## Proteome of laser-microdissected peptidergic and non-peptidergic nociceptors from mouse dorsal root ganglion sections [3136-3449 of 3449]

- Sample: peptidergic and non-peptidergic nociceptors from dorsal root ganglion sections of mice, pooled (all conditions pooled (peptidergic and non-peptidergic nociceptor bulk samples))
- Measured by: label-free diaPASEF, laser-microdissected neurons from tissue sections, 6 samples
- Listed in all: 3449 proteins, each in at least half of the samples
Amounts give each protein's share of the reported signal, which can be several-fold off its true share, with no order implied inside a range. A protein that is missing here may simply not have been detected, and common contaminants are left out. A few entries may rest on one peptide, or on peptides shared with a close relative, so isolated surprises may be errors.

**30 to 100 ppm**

| gene | protein id | protein |
| --- | --- | --- |
| Adissp | Q9D1K7 | Adipose-secreted signaling protein |
| Akr1e2 | Q9DCT1 | 1,5-anhydro-D-fructose reductase |
| Arhgef40 | Q3UPH7 | Rho guanine nucleotide exchange factor 40 |
| Asph | Q8BSY0 | Aspartyl/asparaginyl beta-hydroxylase |
| Btbd1 | P58544 | BTB/POZ domain-containing protein 1 |
| Cfap410 | Q8C6G1 | Cilia- and flagella-associated protein 410 |
| Cisd3 | B1AR13 | CDGSH iron-sulfur domain-containing protein 3, mitochondrial |
| Coil | Q5SU73 | Coilin |
| Commd9 | Q8K2Q0 | COMM domain-containing protein 9 |
| Cpne2 | P59108 | Copine-2 |
| Cyp4f39 | Q8BGU0 | Cytochrome P450, family 4, subfamily f, polypeptide 39 |
| Dennd10 | Q9D8N2 | DENN domain-containing protein 10 |
| Dpp7 | Q9ET22 | Dipeptidyl peptidase 2 |
| Eml4 | Q3UMY5 | Echinoderm microtubule-associated protein-like 4 |
| Gas7 | Q60780 | Growth arrest-specific protein 7 |
| Gkap1 | Q9JMB0 | G kinase-anchoring protein 1 |
| Gtpbp1 | O08582 | GTP-binding protein 1 |
| Kctd16 | Q5DTY9 | BTB/POZ domain-containing protein KCTD16 |
| Llgl1 | Q80Y17 | Lethal(2) giant larvae protein homolog 1 |
| Ltn1 | Q6A009 | E3 ubiquitin-protein ligase listerin |
| Mrpl21 | Q9D1N9 | Large ribosomal subunit protein bL21m |
| Mrto4 | Q9D0I8 | mRNA turnover protein 4 homolog |
| Msrb2 | Q78J03 | Methionine-R-sulfoxide reductase B2, mitochondrial |
| Nacc2 | Q9DCM7 | Nucleus accumbens-associated protein 2 |
| Nexn | Q7TPW1 | Nexilin |
| Nfasc | Q810U3 | Neurofascin |
| Ngfr | Q9Z0W1 | Tumor necrosis factor receptor superfamily member 16 |
| Parva | Q9EPC1 | Alpha-parvin |
| Pde1c | Q64338 | Dual specificity calcium/calmodulin-dependent 3',5'-cyclic nucleotide phosphodiesterase 1C |
| Pja2 | Q80U04 | E3 ubiquitin-protein ligase Praja-2 |
| Pmvk | Q9D1G2 | Phosphomevalonate kinase |
| Ppp4r1 | Q8K2V1 | Serine/threonine-protein phosphatase 4 regulatory subunit 1 |
| Prkd1/Prkd3 | Q62101 | Serine/threonine-protein kinase D1 |
| Psme4 | Q5SSW2 | Proteasome activator complex subunit 4 |
| Ptk2 | P34152 | Focal adhesion kinase 1 |
| Selenoo | Q9DBC0 | Protein adenylyltransferase SelO, mitochondrial |
| Sfxn1 | Q99JR1 | Sideroflexin-1 |
| Sgsm3 | Q8VCZ6 | Small G protein signaling modulator 3 |
| Sin3a | Q60520 | Paired amphipathic helix protein Sin3a |
| Stam2 | O88811 | Signal transducing adapter molecule 2 |
| Stard13 | Q923Q2 | StAR-related lipid transfer protein 13 |
| Supv3l1 | Q80YD1 | ATP-dependent RNA helicase SUPV3L1, mitochondrial |
| Tbc1d15 | Q9CXF4 | TBC1 domain family member 15 |
| Thumpd3 | P97770 | tRNA (guanine(6)-N(2))-methyltransferase THUMP3 |
| Trim9 | Q8C7M3 | E3 ubiquitin-protein ligase TRIM9 |
| Tubal3 | Q3UX10 | Tubulin alpha chain-like 3 |

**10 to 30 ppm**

| symbol | accession | description |
| --- | --- | --- |
| Abcb7 | Q61102 | Iron-sulfur clusters transporter ABCB7, mitochondrial |
| Abhd2 | Q9QXM0 | Monoacylglycerol lipase ABHD2 |
| Abi2 | P62484 | Abl interactor 2 |
| Acad11 | Q80XL6 | Acyl-CoA dehydrogenase family member 11 |
| Acsl3 | Q9CZW4 | Fatty acid CoA ligase Acsl3 |
| Actl6a | Q9Z2N8 | Actin-like protein 6A |
| Adam22 | Q9R1V6 | Disintegrin and metalloproteinase domain-containing protein 22 |
| Ahcyl2 | Q68FL4 | Putative adenosylhomocysteinase 3 |
| Akap8l | Q9R0L7 | A-kinase anchor protein 8-like |
| Akr1b7 | P21300 | Aldo-keto reductase family 1 member B7 |
| Akt1 | P31750 | RAC-alpha serine/threonine-protein kinase |
| Ank3 | G5E8K5 | Ankyrin-3 |
| Anxa1 | P10107 | Annexin A1 |
| Ap5z1 | Q3U829 | AP-5 complex subunit zeta-1 |
| Apeh | Q8R146 | Acylamino-acid-releasing enzyme |
| Arhgef12 | Q8R4H2 | Rho guanine nucleotide exchange factor 12 |
| Arhgef7 | Q9ES28 | Rho guanine nucleotide exchange factor 7 |
| Armcx2 | Q6A058 | Armadillo repeat-containing X-linked protein 2 |
| Asic3 | Q6X1Y6 | Acid-sensing ion channel 3 |
| Ate1 | Q9Z2A5 | Arginyl-tRNA--protein transferase 1 |
| Atg16l1 | Q8C0J2 | Autophagy-related protein 16-1 |
| Atp13a2 | Q9CTG6 | Polyamine-transporting ATPase 13A2 |
| Aup1 | P70295 | Lipid droplet-regulating VLDL assembly factor AUP1 |
| B1ARW8 | B1ARW8 | Uncharacterized protein C1orf122 homolog |
| Bckdk | O55028 | Branched-chain alpha-ketoacid dehydrogenase kinase |
| Bloc1s1 | O55102 | Biogenesis of lysosome-related organelles complex 1 subunit 1 |
| Bnip3 | O55003 | BCL2/adenovirus E1B 19 kDa protein-interacting protein 3 |
| Bop1 | P97452 | Ribosome biogenesis protein BOP1 |
| Brsk2 | Q69Z98 | Serine/threonine-protein kinase BRSK2 |
| Ca3 | P16015 | Carbonic anhydrase 3 |
| Calb1/Calb2 | P12658 | Calbindin |
| Calcoco1 | Q8CGU1 | Calcium-binding and coiled-coil domain-containing protein 1 |
| Camk2b | P28652 | Calcium/calmodulin-dependent protein kinase type II subunit beta |
| Carmil2 | Q3V3V9 | Capping protein, Arp2/3 and myosin-I linker protein 2 |
| Cask | O70589 | Peripheral plasma membrane protein CASK |
| Ccdc141 | E9Q8Q6 | Coiled-coil domain-containing protein 141 |
| Ccdc149 | F6V035 | Coiled-coil domain containing 149 |
| Ccdc43 | Q9CR29 | Coiled-coil domain-containing protein 43 |
| Ccdc50 | Q810U5 | Coiled-coil domain-containing protein 50 |
| Ccser2 | Q3UHI0 | Serine-rich coiled-coil domain-containing protein 2 |
| Cdh19 | E9Q3A7 | Cadherin 19, type 2 |
| Cdk5rap3 | Q99LM2 | CDK5 regulatory subunit-associated protein 3 |
| Chka | O54804 | Choline kinase alpha |
| Chmp5 | Q9D7S9 | Charged multivesicular body protein 5 |
| Chn1 | Q91V57 | N-chimaerin |
| Clip3 | B9EHT4 | CAP-Gly domain-containing linker protein 3 |
| Cnpy4 | Q8BQ47 | Protein canopy homolog 4 |
| Cnrip1 | Q5M8N0 | CB1 cannabinoid receptor-interacting protein 1 |
| Col5a1 | O88207 | Collagen alpha-1(V) chain |
| Coq6 | Q8R1S0 | Ubiquinone biosynthesis monooxygenase COQ6, mitochondrial |
| Cryzl1 | Q921W4 | Quinone oxidoreductase-like protein 1 |
| Csnk1a1 | Q8BK63 | Casein kinase I isoform alpha |
| Cstf1 | Q99LC2 | Cleavage stimulation factor subunit 1 |
| Ctdp1 | Q7TSG2 | RNA polymerase II subunit A C-terminal domain phosphatase |
| Ctnna2 | Q61301 | Catenin alpha-2 |
| Ctnnd2 | O35927 | Catenin delta-2 |
| Ctps2 | P70303 | CTP synthase 2 |
| Ctsa | P16675 | Lysosomal protective protein |
| Cyb5r4 | Q3TDX8 | Cytochrome b5 reductase 4 |
| Cyrib | Q921M7 | CYFIP-related Rac1 interactor B |
| Dcx | O88809 | Neuronal migration protein doublecortin |
| Dnajb6 | O54946 | DnaJ homolog subfamily B member 6 |
| Dnajc5 | P60904 | DnaJ homolog subfamily C member 5 |
| Drap1 | Q9D6N5 | Dr1-associated corepressor |
| Eeig2 | Q8BQS4 | EEIG family member 2 |
| Emc6 | Q9CQW0 | ER membrane protein complex subunit 6 |
| Enkur | Q6SP97 | Enkurin |
| Entpd5 | Q9WUZ9 | Ectonucleoside triphosphate diphosphohydrolase 5 |
| Entrep3 | Q5HZJ5 | Protein ENTREP3 |
| Epn1 | Q80VP1 | Epsin-1 |
| Extl3 | Q9WVL6 | Exostosin-like 3 |
| F13a1 | Q8BH61 | Coagulation factor XIII A chain |
| Fam234b | Q8BYI8 | Protein FAM234B |
| Fbxl20 | Q9CZV8 | F-box/LRR-repeat protein 20 |
| Fbxl8 | Q8CIG9 | F-box/LRR-repeat protein 8 |
| Fgf12/Fgf14 | P61329 | Fibroblast growth factor 12 |
| Fhip2a | Q8CDM8 | FHF complex subunit HOOK interacting protein 2A |
| Fhl1 | P97447 | Four and a half LIM domains protein 1 |
| Flad1 | Q8R123 | FAD synthase |
| Gfod2 | Q9CYH5 | Glucose-fructose oxidoreductase domain-containing protein 2 |
| Gfpt1 | P47856 | Glutamine--fructose-6-phosphate aminotransferase [isomerizing] 1 |
| Gipc1 | Q9Z0G0 | PDZ domain-containing protein GIPC1 |
| Glipr2 | Q9CYL5 | Golgi-associated plant pathogenesis-related protein 1 |
| Gpr89 | Q8BS95 | Golgi pH regulator |
| Gramd1b | Q80TI0 | Protein Aster-B |
| Grik2 | P39087 | Glutamate receptor ionotropic, kainate 2 |
| Gstm2 | P15626 | Glutathione S-transferase Mu 2 |
| H2-Q7/H2-Q8/H2-Q9 | P14429 | H-2 class I histocompatibility antigen, Q7 alpha chain |
| Hal | P35492 | Histidine ammonia-lyase |
| Hbs1l | Q69ZS7 | HBS1-like protein |
| Hint3 | Q9CPS6 | Adenosine 5'-monophosphoramidase HINT3 |
| Hs2st1 | Q8R3H7 | Heparan sulfate 2-O-sulfotransferase 1 |
| Htatsf1 | Q8BGC0 | 17S U2 SnRNP complex component HTATSF1 |
| Icmt | Q9EQK7 | Protein-S-isoprenylcysteine O-methyltransferase |
| Igsf3 | Q6ZQA6 | Immunoglobulin superfamily member 3 |
| Ints1 | Q6P4S8 | Integrator complex subunit 1 |
| Iqsec2 | Q5DU25 | IQ motif and SEC7 domain-containing protein 2 |
| Itpr3 | P70227 | Inositol 1,4,5-trisphosphate-gated calcium channel ITPR3 |
| Jph4 | Q80WT0 | Junctophilin-4 |
| Jpt1 | P97825 | Jupiter microtubule associated homolog 1 |
| Kgd4 | Q9CQX8 | Alpha-ketoglutarate dehydrogenase component 4 |
| Kiaa0319l | Q8K135 | Dyslexia-associated protein KIAA0319-like protein |
| Lamtor5 | Q9D1L9 | Ragulator complex protein LAMTOR5 |
| Ldah | Q8BVA5 | Lipid droplet-associated hydrolase |
| Lemd2 | Q6DVA0 | LEM domain-containing protein 2 |
| Leo1 | Q5XJE5 | RNA polymerase-associated protein LEO1 |
| Lgalsl | Q8VED9 | Galectin-related protein |
| Lgmn | O89017 | Legumain |
| Lrrc8a | Q80WG5 | Volume-regulated anion channel subunit LRRC8A |
| Lsmem1 | Q3UQS2 | Leucine-rich single-pass membrane protein 1 |
| Lztr1 | Q9CQ33 | Leucine-zipper-like transcriptional regulator 1 |
| Mcfd2 | Q8K5B2 | Multiple coagulation factor deficiency protein 2 homolog |
| Mcpt4 | P21812 | Mast cell protease 4 |
| Mcrip1 | Q3UGS4 | Mapk-regulated corepressor-interacting protein 1 |
| Med23 | Q80YQ2 | Mediator of RNA polymerase II transcription subunit 23 |
| Memo1 | Q91VH6 | Protein MEMO1 |
| Mex3d | Q3UE17 | RNA-binding protein MEX3D |
| Micu1 | Q8VCX5 | Calcium uptake protein 1, mitochondrial |
| Mlf2 | Q99KX1 | Myeloid leukemia factor 2 |
| Mlst8 | Q9DCJ1 | Target of rapamycin complex subunit LST8 |
| Mpi | Q924M7 | Mannose-6-phosphate isomerase |
| Mpo | P11247 | Myeloperoxidase |
| Mtfr1l | Q9CWE0 | Mitochondrial fission regulator 1-like |
| Mtx2 | O88441 | Metaxin-2 |
| Mxra7 | Q9CZH7 | Matrix-remodeling-associated protein 7 |
| Myh11 | O08638 | Myosin-11 |
| Naa30 | Q8CES0 | N-alpha-acetyltransferase 30 |
| Nbn | Q9R207 | Nibrin |
| Ncoa7 | Q6DFV7 | Nuclear receptor coactivator 7 |
| Nfkb1 | P25799 | Nuclear factor NF-kappa-B p105 subunit |
| Nhsl3 | A2A7S8 | NHS-like protein 3 |
| Nln | Q91YP2 | Neurolysin, mitochondrial |
| Nqo2 | Q9JI75 | Ribosyldihydronicotinamide dehydrogenase [quinone] |
| Nt5c | Q9JM14 | 5'(3')-deoxyribonucleotidase, cytosolic type |
| Nub1 | P54729 | NEDD8 ultimate buster 1 |
| Nuggc | D3YWJ0 | Nuclear GTPase SLIP-GC |
| Nup133 | Q8R0G9 | Nuclear pore complex protein Nup133 |
| Or4a66 | Q7TR14 | Olfactory receptor |
| Pank2/Pank1/Pank3 | Q7M753 | Pantothenate kinase 2, mitochondrial |
| Pcdh1 | Q8CFX3 | Protocadherin 1 |
| Pdcl3 | Q8BVF2 | Phosducin-like protein 3 |
| Pde4dip | Q80YT7 | Myomegalin |
| Pdlim5 | Q8CI51 | PDZ and LIM domain protein 5 |
| Pdp1 | Q3UV70 | [Pyruvate dehydrogenase [acetyl-transferring]]-phosphatase 1, mitochondrial |
| Pelo | Q80X73 | Protein pelota homolog |
| Pex6 | Q99LC9 | Peroxisomal ATPase PEX6 |
| Pgk2 | P09041 | Phosphoglycerate kinase 2 |
| Pgm3 | Q9CYR6 | Phosphoacetylglucosamine mutase |
| Phactr1/Phactr4 | Q2M3X8 | Phosphatase and actin regulator 1 |
| Phf8/Phf2 | Q80TJ7 | Histone lysine demethylase PHF8 |
| Pik3c3 | Q6PF93 | Phosphatidylinositol 3-kinase catalytic subunit type 3 |
| Pip4k2c | Q91XU3 | Phosphatidylinositol 5-phosphate 4-kinase type-2 gamma |
| Plcb1 | Q9Z1B3 | 1-phosphatidylinositol 4,5-bisphosphate phosphodiesterase beta-1 |
| Plcxd3 | Q8BLJ3 | PI-PLC X domain-containing protein 3 |
| Pnkp | Q9JLV6 | Bifunctional polynucleotide phosphatase/kinase |
| Pofut1 | Q91ZW2 | GDP-fucose protein O-fucosyltransferase 1 |
| Poldip2 | Q91VA6 | Polymerase delta-interacting protein 2 |
| Polr2f | P61219 | DNA-directed RNA polymerases I, II, and III subunit RPABC2 |
| Ppfia2 | Q8BSS9 | Liprin-alpha-2 |
| Prnp | P04925 | Major prion protein |
| Ptk7 | Q8BKG3 | Inactive tyrosine-protein kinase 7 |
| Ptpa | P58389 | Serine/threonine-protein phosphatase 2A activator |
| Q9CYI0 | Q9CYI0 | Protein Njmu-R1 |
| Rab23 | P35288 | Ras-related protein Rab-23 |
| Rab27b | Q99P58 | Ras-related protein Rab-27B |
| Ralb | Q9JIW9 | Ras-related protein Ral-B |
| Raph1 | F2Z3U3 | Ras association (RalGDS/AF-6) and pleckstrin homology domains 1 |
| Rasal2 | E9PW37 | RAS protein activator like 2 |
| Raver1 | Q9CW46 | Ribonucleoprotein PTB-binding 1 |
| Rbm17 | Q8JZX4 | Splicing factor 45 |
| Rbm26 | Q6NZN0 | RNA-binding protein 26 |
| Rbm42 | Q91V81 | RNA-binding protein 42 |
| Rhoc | Q62159 | Rho-related GTP-binding protein RhoC |
| Rigi | Q6Q899 | Antiviral innate immune response receptor RIG-I |
| Rmdn1 | Q9DCV4 | Regulator of microtubule dynamics protein 1 |
| Rnf40 | Q3U319 | E3 ubiquitin-protein ligase BRE1B |
| Rnpep | Q8VCT3 | Aminopeptidase B |
| Rpl22l1 | Q9D7S7 | Ribosomal protein eL22-like 1 |
| Rsl1d1 | Q8BVY0 | Ribosomal L1 domain-containing protein 1 |
| Rsrc2 | A2RTL5 | Arginine/serine-rich coiled-coil protein 2 |
| Ryr2 | E9Q401 | Ryanodine receptor 2 |
| Scn7a | B1AYL1 | Sodium channel protein type 7 subunit alpha |
| Scrn3 | Q3TMH2 | Secernin-3 |
| Scyl2 | Q8CFE4 | SCY1-like protein 2 |
| Seh1l | Q8R2U0 | Nucleoporin SEH1 |
| Septin3 | Q9Z1S5 | Neuronal-specific septin-3 |
| Septin6 | Q9R1T4 | Septin-6 |
| Serpina3g/Serpina3n | Q5I2A0 | Serine protease inhibitor A3G |
| Serpina3m | Q03734 | Serine protease inhibitor A3M |
| Serpinf1 | P97298 | Pigment epithelium-derived factor |
| Skic8 | Q9ERF3 | Superkiller complex protein 8 |
| Slc25a46 | Q9CQS4 | Mitochondrial outer membrane protein SLC25A46 |
| Smad1/Smad5 | P70340 | Mothers against decapentaplegic homolog 1 |
| Smpd1 | Q04519 | Sphingomyelin phosphodiesterase |
| Snx10 | Q9CWT3 | Sorting nexin-10 |
| Snx16 | Q8C080 | Sorting nexin-16 |
| Sptb | P15508 | Spectrin beta chain, erythrocytic |
| Sqle | P52019 | Squalene monooxygenase |
| Sspn | Q62147 | Sarcospan |
| St8sia1 | Q64687 | Alpha-N-acetylneuraminide alpha-2,8-sialyltransferase |
| Stom | P54116 | Stomatin |
| Sun2 | Q8BJS4 | SUN domain-containing protein 2 |
| Surf1 | P09925 | Surfeit locus protein 1 |
| Svip | Q3UZP4 | Small VCP/p97-interacting protein |
| Sybu | Q8BHS8 | Syntabulin |
| Sympk | Q80X82 | Symplekin |
| Synrg | Q5SV85 | Synergin gamma |
| Tap2 | P36371 | Antigen peptide transporter 2 |
| Tarbp2 | P97473 | RISC-loading complex subunit TARBP2 |
| Tbc1d13 | Q8R3D1 | TBC1 domain family member 13 |
| Tbc1d5 | Q80XQ2 | TBC1 domain family member 5 |
| Tex2 | Q6ZPJ0 | Testis-expressed protein 2 |
| Tfam | P40630 | Transcription factor A, mitochondrial |
| Thbs1 | P35441 | Thrombospondin-1 |
| Tigar | Q8BZA9 | Fructose-2,6-bisphosphatase TIGAR |
| Timm22 | Q9CQ85 | Mitochondrial import inner membrane translocase subunit Tim22 |
| Tmcc3 | Q8R310 | Transmembrane and coiled-coil domain protein 3 |
| Tmem192 | Q9CXT7 | Transmembrane protein 192 |
| Tmppe | D3Z286 | Transmembrane protein with metallophosphoesterase domain |
| Tnpo3 | Q6P2B1 | Transportin-3 |
| Tnrc18 | Q80WC3 | Trinucleotide repeat-containing gene 18 protein |
| Tnrc6b | Q8BKI2 | Trinucleotide repeat-containing gene 6B protein |
| Toe1 | Q9D2E2 | Target of EGR1 protein 1 |
| Tsc2 | Q61037 | Tuberin |
| Ttc9c | Q810A3 | Tetratricopeptide repeat protein 9C |
| Ttll12 | Q3UDE2 | Tubulin--tyrosine ligase-like protein 12 |
| Txn2 | P97493 | Thioredoxin, mitochondrial |
| Uaca | Q8CGB3 | Uveal autoantigen with coiled-coil domains and ankyrin repeats |
| Uap1 | Q91YN5 | UDP-N-acetylhexosamine pyrophosphorylase |
| Uba5 | Q8VE47 | Ubiquitin-like modifier-activating enzyme 5 |
| Ube2a | Q9Z255 | Ubiquitin-conjugating enzyme E2 A |
| Ubl7 | Q91W67 | Ubiquitin-like protein 7 |
| Uck2 | Q99PM9 | Uridine-cytidine kinase 2 |
| Ugdh | O70475 | UDP-glucose 6-dehydrogenase |
| Uxs1 | Q91XL3 | UDP-glucuronic acid decarboxylase 1 |
| Vamp1 | Q62442 | Vesicle-associated membrane protein 1 |
| Vars2 | Q3U2A8 | Valine--tRNA ligase, mitochondrial |
| Vps13d | B1ART2 | Vacuolar protein sorting 13D |
| Vps33b | P59016 | Vacuolar protein sorting-associated protein 33B |
| Washc1 | Q8VDD8 | WASH complex subunit 1 |
| Wdr81 | Q5ND34 | WD repeat-containing protein 81 |
| Zc3h18 | Q0P678 | Zinc finger CCCH domain-containing protein 18 |
| Zc3hc1 | Q80YV2 | Zinc finger C3HC-type protein 1 |

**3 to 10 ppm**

| gene | protein id | protein name |
| --- | --- | --- |
| Abca1 | P41233 | Phospholipid-transporting ATPase ABCA1 |
| Cdh2 | P15116 | Cadherin-2 |
| Cfap36 | Q8C6E0 | Cilia- and flagella-associated protein 36 |
| Ctbp2 | P56546 | C-terminal-binding protein 2 |
| Dap3 | Q9ER88 | Small ribosomal subunit protein mS29 |
| Ddx20 | Q9JJY4 | Probable ATP-dependent RNA helicase DDX20 |
| Elac2 | Q80Y81 | Zinc phosphodiesterase ELAC protein 2 |
| Elp4 | Q9ER73 | Elongator complex protein 4 |
| Gap43 | P06837 | Neuromodulin |
| Gdf9 | Q07105 | Growth/differentiation factor 9 |
| Gla | P51569 | Alpha-galactosidase A |
| Hexa | P29416 | Beta-hexosaminidase subunit alpha |
| Nav1 | Q8CH77 | Neuron navigator 1 |
| Pakap | O54931 | PALM2-AKAP2 fusion protein |
| Pllp | Q9DCU2 | Plasmolipin |
| Pramel7 | Q810Y8 | Preferentially expressed antigen in melanoma-like protein 7 |
| Pygm | Q9WUB3 | Glycogen phosphorylase, muscle form |
| Rbm27 | Q5SFM8 | RNA-binding protein 27 |
| Scn4b | Q7M729 | Sodium channel regulatory subunit beta-4 |
| Serpinb9b | I7HJI5 | Serine (or cysteine) peptidase inhibitor, clade B, member 9c |
| Specc1l | Q2KN98 | Cytospin-A |
| Sphk2 | Q9JIA7 | Sphingosine kinase 2 |
| Tagln | P37804 | Transgelin |
| Tmem45b | Q8VCZ2 | Transmembrane protein 45B |
| Xpnpep1 | Q6P1B1 | Xaa-Pro aminopeptidase 1 |